Title: Cyclin-F proximity labelling by APEX2 in mouse N2a neuroblastoma cells

Mouse N2a neuroblastoma cells stably expressing cyclin-F fused to the engineered peroxidase APEX2 were given biotin-phenol and a brief hydrogen peroxide pulse, so that proteins near the fusion became biotinylated and could be captured on streptavidin. The comparison is against the same cells processed without biotin-phenol, which gives the background that binds streptavidin beads without labelling. Cyclin-F is the substrate adaptor of an SCF ubiquitin ligase, and missense mutations in its gene are linked to amyotrophic lateral sclerosis.

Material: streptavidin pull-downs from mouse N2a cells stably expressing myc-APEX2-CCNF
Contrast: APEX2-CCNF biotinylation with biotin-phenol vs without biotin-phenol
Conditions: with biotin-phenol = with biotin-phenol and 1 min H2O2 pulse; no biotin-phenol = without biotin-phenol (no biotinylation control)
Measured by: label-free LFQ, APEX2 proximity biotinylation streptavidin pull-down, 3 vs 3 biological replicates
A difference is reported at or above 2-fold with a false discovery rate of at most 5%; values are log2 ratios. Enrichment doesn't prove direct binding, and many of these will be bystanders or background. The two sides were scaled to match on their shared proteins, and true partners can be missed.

Of 1301 proteins tested, 228 were enriched.

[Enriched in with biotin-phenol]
Symbol	Description	Log2 fold change	Consistent replicates
Myh10	Myosin-10	+5.9	3/3
Psat1	Phosphoserine aminotransferase	+4.9	3/3
Dsp	Desmoplakin	+4.9	3/3
Stip1	Stress-induced-phosphoprotein 1	+4.7	3/3
Myo5a	Unconventional myosin-Va	+4.6	3/3
Pgk1	Phosphoglycerate kinase 1	+4.6	3/3
Hspe1	10 kDa heat shock protein, mitochondrial	+4.5	3/3
Sptbn1	Spectrin beta chain, non-erythrocytic 1	+4.4	3/3
Hspa4	Heat shock 70 kDa protein 4	+4.3	3/3
Pgam1	Phosphoglycerate mutase 1	+4.3	3/3
Mdh2	Malate dehydrogenase, mitochondrial	+4.2	3/3
Ak2	Adenylate kinase 2, mitochondrial	+4.2	3/3
Ganab	Neutral alpha-glucosidase AB	+4.1	3/3
Jup	Junction plakoglobin	+4.1	3/3
Myl12b/Myl9	Myosin regulatory light chain 12B	+3.9	2/2
Sptan1	Spectrin alpha chain, non-erythrocytic 1	+3.8	3/3
Pdia4	Protein disulfide-isomerase A4	+3.8	3/3
Pfn1	Profilin-1	+3.8	3/3
Ppia	Peptidyl-prolyl cis-trans isomerase A	+3.8	3/3
Got2	Aspartate aminotransferase, mitochondrial	+3.7	3/3
Myo1b	Unconventional myosin-Ib	+3.7	3/3
Gdi2	Rab GDP dissociation inhibitor beta	+3.6	3/3
Tpm3	Tropomyosin alpha-3 chain	+3.6	3/3
Myh9	Myosin-9	+3.5	3/3
Myl12a	Myosin, light chain 12A, regulatory, non-sarcomeric	+3.5	3/3
Uchl1	Ubiquitin carboxyl-terminal hydrolase isozyme L1	+3.5	3/3
P4hb	Protein disulfide-isomerase	+3.5	3/3
Myl6	Myosin light polypeptide 6	+3.4	3/3
Psma3	Proteasome subunit alpha type-3	+3.4	3/3
Canx	Calnexin	+3.3	3/3
Mdh1	Malate dehydrogenase, cytoplasmic	+3.3	3/3
Ogdh	2-oxoglutarate dehydrogenase complex component E1	+3.2	3/3
Vcp	Transitional endoplasmic reticulum ATPase	+3.2	3/3
Npm1	Nucleophosmin	+3.2	3/3
Nme2	Nucleoside diphosphate kinase B	+3.0	3/3
Eef1d	Elongation factor 1-delta	+3.0	3/3
Pdia3	Protein disulfide-isomerase A3	+3.0	3/3
Aldoa	Fructose-bisphosphate aldolase A	+2.9	3/3
Ddost	Dolichyl-diphosphooligosaccharide--protein glycosyltransferase 48 kDa subunit	+2.9	3/3
Gstp1	Glutathione S-transferase P 1	+2.9	3/3
Cs	Citrate synthase, mitochondrial	+2.9	3/3
Oat	Ornithine aminotransferase, mitochondrial	+2.7	3/3
Gpi	Glucose-6-phosphate isomerase	+2.7	3/3
Uggt1	UDP-glucose:glycoprotein glucosyltransferase 1	+2.6	3/3
Mif	Macrophage migration inhibitory factor	+2.6	3/3
Tkt	Transketolase	+2.5	3/3
Ola1	Obg-like ATPase 1	+2.5	3/3
Hmgb2	High mobility group protein B2	+2.4	3/3
Nap1l1	Nucleosome assembly protein 1-like 1	+2.3	3/3
Ptges3	Prostaglandin E synthase 3	+2.3	3/3
Rps12	Small ribosomal subunit protein eS12	+2.3	3/3
Tpi1	Triosephosphate isomerase	+2.3	3/3
Taldo1	Transaldolase	+2.2	3/3
Arglu1	Arginine and glutamate-rich protein 1	+2.2	3/3
Hmgb1	High mobility group protein B1	+2.1	3/3
Cacybp	Calcyclin-binding protein	+2.1	3/3
Srrm2	Serine/arginine repetitive matrix protein 2	+2.1	3/3
Etfa	Electron transfer flavoprotein subunit alpha, mitochondrial	+2.1	3/3
Ppid	Peptidyl-prolyl cis-trans isomerase D	+2.1	3/3
Dcakd	Dephospho-CoA kinase domain-containing protein	+2.1	3/3
Rpa1	Replication protein A 70 kDa DNA-binding subunit	+2.0	3/3
Myo1c	Unconventional myosin-Ic	+2.0	3/3
Shmt2	Serine hydroxymethyltransferase, mitochondrial	+2.0	3/3
Coro1c	Coronin-1C	+2.0	3/3
Impdh2	Inosine-5'-monophosphate dehydrogenase 2	+2.0	3/3
Snd1	Staphylococcal nuclease domain-containing protein 1	+2.0	3/3
Lgals1	Galectin-1	+2.0	3/3
Lap3	Cytosol aminopeptidase	+1.9	3/3
Fkbp4	Peptidyl-prolyl cis-trans isomerase FKBP4	+1.9	3/3
Eif5a	Eukaryotic translation initiation factor 5A-1	+1.9	3/3
Kars1	Lysine--tRNA ligase	+1.9	3/3
Cox6c	Cytochrome c oxidase subunit 6C	+1.9	3/3
Arpc4	Actin-related protein 2/3 complex subunit 4	+1.9	2/2
Cyb5r3	NADH-cytochrome b5 reductase 3	+1.9	3/3
Eif3e	Eukaryotic translation initiation factor 3 subunit E	+1.8	2/2
Atp5f1b	ATP synthase F(1) complex catalytic subunit beta, mitochondrial	+1.8	3/3
Psmd11	26S proteasome non-ATPase regulatory subunit 11	+1.8	3/3
Prep	Prolyl endopeptidase	+1.8	3/3
Actb	Actin, cytoplasmic 1	+1.8	3/3
Clic1	Chloride intracellular channel protein 1	+1.8	3/3
Tagln2	Transgelin-2	+1.8	3/3
Ywhaz	14-3-3 protein zeta/delta	+1.8	3/3
Mmtag2	Multiple myeloma tumor-associated protein 2 homolog	+1.7	3/3
Park7	Parkinson disease protein 7 homolog	+1.7	3/3
Atp6v1a	V-type proton ATPase catalytic subunit A	+1.7	3/3
Txn	Thioredoxin	+1.7	3/3
Nkap	NF-kappa-B-activating protein	+1.7	3/3
Aldh2	Aldehyde dehydrogenase, mitochondrial	+1.7	3/3
Atp5mf	ATP synthase F(0) complex subunit f, mitochondrial	+1.7	2/2
Cars1	Cysteine--tRNA ligase, cytoplasmic	+1.6	3/3
rp9	Retinitis pigmentosa 9 protein homolog	+1.6	3/3
Txnrd1	Thioredoxin reductase 1, cytoplasmic	+1.6	3/3
Uba1	Ubiquitin-like modifier-activating enzyme 1	+1.6	3/3
Psma1	Proteasome subunit alpha type-1	+1.6	3/3
Letmd1	LETM1 domain-containing protein 1	+1.6	2/2
Dlst	Dihydrolipoyllysine-residue succinyltransferase component of 2-oxoglutarate dehydrogenase complex, mitochondrial	+1.6	3/3
Cstb	Cystatin-B	+1.6	3/3
Anxa2	Annexin A2	+1.6	3/3
Psma7/Psma8	Proteasome subunit alpha type-7	+1.6	3/3
Hspa9	Stress-70 protein, mitochondrial	+1.5	3/3
Cct2	T-complex protein 1 subunit beta	+1.5	3/3
Ywhae	14-3-3 protein epsilon	+1.5	3/3
Prdx4	Peroxiredoxin-4	+1.5	3/3
Esd	S-formylglutathione hydrolase	+1.5	3/3
Aldh9a1	4-trimethylaminobutyraldehyde dehydrogenase	+1.5	3/3
Septin2	Septin-2	+1.5	3/3
Anp32e	Acidic leucine-rich nuclear phosphoprotein 32 family member E	+1.5	3/3
Eef1g	Elongation factor 1-gamma	+1.5	3/3
Hspd1	60 kDa heat shock protein, mitochondrial	+1.5	3/3
Fdps	Farnesyl pyrophosphate synthase	+1.5	3/3
Kpnb1	Importin subunit beta-1	+1.5	3/3
Hsp90b1	Endoplasmin	+1.5	3/3
Echs1	Enoyl-CoA hydratase, mitochondrial	+1.5	3/3
Etfb	Electron transfer flavoprotein subunit beta	+1.5	3/3
Pfas	Phosphoribosylformylglycinamidine synthase	+1.5	3/3
Fscn1	Fascin	+1.5	3/3
Paics	Bifunctional phosphoribosylaminoimidazole carboxylase/phosphoribosylaminoimidazole succinocarboxamide synthetase	+1.5	3/3
Cltc	Clathrin heavy chain 1	+1.4	3/3
Bcat1	Branched-chain-amino-acid aminotransferase, cytosolic	+1.4	3/3
Zcchc17	Zinc finger CCHC domain-containing protein 17	+1.4	3/3
Sf3b3	Splicing factor 3B subunit 3	+1.4	3/3
Hsd17b4	Peroxisomal multifunctional enzyme type 2	+1.4	3/3
Ube2i	SUMO-conjugating enzyme UBC9	+1.4	3/3
Cir1	Corepressor interacting with RBPJ 1	+1.4	3/3
Ywhab	14-3-3 protein beta/alpha	+1.4	3/3
Aco2	Aconitate hydratase, mitochondrial	+1.4	3/3
Akr7a2	Aflatoxin B1 aldehyde reductase member 2	+1.3	3/3
Hsp90aa1	Heat shock protein HSP 90-alpha	+1.3	3/3
Aacs	Acetoacetyl-CoA synthetase	+1.3	3/3
Hspa5	Endoplasmic reticulum chaperone BiP	+1.3	3/3
Actc1/Acta1/Actg2/…	Actin, alpha cardiac muscle 1	+1.3	3/3
Pgd	6-phosphogluconate dehydrogenase, decarboxylating	+1.3	3/3
Cct7	T-complex protein 1 subunit eta	+1.3	3/3
Usp5	Ubiquitin carboxyl-terminal hydrolase 5	+1.2	3/3
Acads	Short-chain specific acyl-CoA dehydrogenase, mitochondrial	+1.2	3/3
Emc8	ER membrane protein complex subunit 8	+1.2	3/3
Eif2s1	Eukaryotic translation initiation factor 2 subunit 1	+1.2	3/3
Arpc2	Actin-related protein 2/3 complex subunit 2	+1.2	3/3
Cbr3	Carbonyl reductase [NADPH] 3	+1.2	3/3
Mtap	S-methyl-5'-thioadenosine phosphorylase	+1.2	3/3
Srp54	Signal recognition particle subunit SRP54	+1.2	2/2
Eif3f	Eukaryotic translation initiation factor 3 subunit F	+1.2	3/3
Acly	ATP-citrate synthase	+1.1	3/3
Ruvbl1	RuvB-like 1	+1.1	3/3
Acot1/Acot2	Acyl-coenzyme A thioesterase 1	+1.1	3/3
Hnrnpk	Heterogeneous nuclear ribonucleoprotein K	+1.1	3/3
Abce1	ATP-binding cassette sub-family E member 1	+1.1	3/3
Rpsa	Small ribosomal subunit protein uS2	+1.1	3/3
Ldha	L-lactate dehydrogenase A chain	+1.1	3/3
Gnb2	Guanine nucleotide-binding protein G(I)/G(S)/G(T) subunit beta-2	+1.1	3/3
Srsf3	Serine/arginine-rich splicing factor 3	+1.1	3/3
Tars1	Threonine--tRNA ligase 1, cytoplasmic	+1.1	3/3
Prdx2	Peroxiredoxin-2	+1.1	3/3
Xrcc6	X-ray repair cross-complementing protein 6	+1.1	3/3
Eif3c	Eukaryotic translation initiation factor 3 subunit C	+1.0	3/3
Lyplal1	Lysophospholipase-like protein 1	+1.0	3/3
Atp5pb	ATP synthase peripheral stalk subunit b, mitochondrial	+1.0	3/3
Tsnax	Translin-associated protein X	+1.0	3/3
Ero1a	ERO1-like protein alpha	+1.0	3/3
Coro1b	Coronin-1B	+1.0	3/3
Dld	Dihydrolipoyl dehydrogenase, mitochondrial	+1.0	3/3

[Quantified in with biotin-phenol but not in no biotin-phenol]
Symbol	Name	Replicates detected
Hint1	Adenosine 5'-monophosphoramidase HINT1	3/3
Srek1ip1	Protein SREK1IP1	3/3
Ahcy	Adenosylhomocysteinase	3/3
Actn4	Alpha-actinin-4	3/3
Ptma	Prothymosin alpha	3/3
Khsrp	Far upstream element-binding protein 2	3/3
Eif3l	Eukaryotic translation initiation factor 3 subunit L	3/3
Arpc1b	Actin-related protein 2/3 complex subunit 1B	3/3
Sod1	Superoxide dismutase [Cu-Zn]	3/3
Islr	Immunoglobulin superfamily containing leucine-rich repeat protein	3/3
Dbn1	Drebrin	3/3
Sumo3/Sumo2	Small ubiquitin-related modifier 3	3/3
Rps21	Small ribosomal subunit protein eS21	3/3
Anxa6	Annexin A6	3/3
Psmb1	Proteasome subunit beta type-1	3/3
Arl6ip4	ADP-ribosylation factor-like protein 6-interacting protein 4	3/3
Septin7	Septin-7	3/3
Btf3	Transcription factor BTF3	3/3
Grpel1	GrpE protein homolog 1, mitochondrial	3/3
Psma5	Proteasome subunit alpha type-5	3/3
Mvp	Major vault protein	3/3
Eif3h	Eukaryotic translation initiation factor 3 subunit H	3/3
Rbbp7	Histone-binding protein RBBP7	3/3
Psmb4	Proteasome subunit beta type-4	3/3
Calm3/Calm2/Calm1	Calmodulin-3	3/3
Letm1	Mitochondrial proton/calcium exchanger protein	3/3
Ahnak	AHNAK nucleoprotein	3/3
Pmpca	Mitochondrial-processing peptidase subunit alpha	3/3
Csrp2	Cysteine and glycine-rich protein 2	3/3
Eif6	Eukaryotic translation initiation factor 6	3/3
Pfdn2	Prefoldin subunit 2	3/3
Eif1ax/Eif1a	Eukaryotic translation initiation factor 1A, X-chromosomal	3/3
Smpdl3b	Acid sphingomyelinase-like phosphodiesterase 3b	3/3
Por	NADPH--cytochrome P450 reductase	3/3
Pkp1	Plakophilin-1	3/3
Gsr	Glutathione reductase, mitochondrial	3/3
Spcs2	Signal peptidase complex subunit 2	3/3
Cox4i1	Cytochrome c oxidase subunit 4 isoform 1, mitochondrial	3/3
P4ha2	Prolyl 4-hydroxylase subunit alpha-2	3/3
Acadl	Long-chain specific acyl-CoA dehydrogenase, mitochondrial	3/3
Tcea1	Transcription elongation factor A protein 1	3/3
Rnps1	RNA-binding protein with serine-rich domain 1	3/3
Aldh16a1	Aldehyde dehydrogenase family 16 member A1	3/3
Cdc42	Cell division control protein 42 homolog	3/3
Adss2	Adenylosuccinate synthetase isozyme 2	3/3
Psmd1	26S proteasome non-ATPase regulatory subunit 1	3/3
Hars1	Histidine--tRNA ligase, cytoplasmic	3/3
Cops3	COP9 signalosome complex subunit 3	3/3
Prkcsh	Glucosidase 2 subunit beta	3/3
Zc3h15	Zinc finger CCCH domain-containing protein 15	3/3
Gpc1	Glypican-1	3/3
Eif3g	Eukaryotic translation initiation factor 3 subunit G	3/3
Ugp2	UTP--glucose-1-phosphate uridylyltransferase	3/3
Vat1	Synaptic vesicle membrane protein VAT-1 homolog	3/3
Scarb2	Lysosome membrane protein 2	3/3
Rpa2	Replication protein A 32 kDa subunit	3/3
Pfn2	Profilin-2	3/3
Xrcc5	X-ray repair cross-complementing protein 5	3/3
Atp6v1b2/Atp6v1b1	V-type proton ATPase subunit B, brain isoform	3/3
Psmb3	Proteasome subunit beta type-3	3/3
Ubap2l	Ubiquitin-associated protein 2-like	3/3
Xpnpep1	Xaa-Pro aminopeptidase 1	3/3
Exosc4	Exosome complex component RRP41	3/3
Mrpl12	Large ribosomal subunit protein bL12m	3/3
Ide	Insulin-degrading enzyme	3/3
Tkfc	Triokinase/FMN cyclase	3/3
Ubxn1	UBX domain-containing protein 1	3/3

The most enriched proteins are largely abundant cytoplasmic ones: non-muscle myosins and spectrins, glycolytic enzymes such as Pgk1 and Pgam1, and chaperones including Hspa4 and Stip1, the latter a co-chaperone of the HSP90 system. Proximity labelling tags neighbours as well as direct binders, and abundant proteins are labelled readily, so enrichment here marks the neighbourhood of the fusion protein rather than proven interactions.